Serine/threonine-protein phosphatase (ppp1cc), Danio rerio

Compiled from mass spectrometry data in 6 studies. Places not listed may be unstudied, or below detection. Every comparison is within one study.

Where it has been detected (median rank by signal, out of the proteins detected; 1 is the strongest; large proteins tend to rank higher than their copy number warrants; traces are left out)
  PAC2 cells: rank 460 of 6400 (1 study)
  embryo: rank 1400 of 4600 (2 studies, 750 to 2000)
  larval trunk: rank 2000 of 6800 (1 study)
  atrium: rank 2500 of 5300 (1 study)
  ventricle: rank 2700 of 5000 (1 study)
  larva: rank 3600 of 6000 (1 study)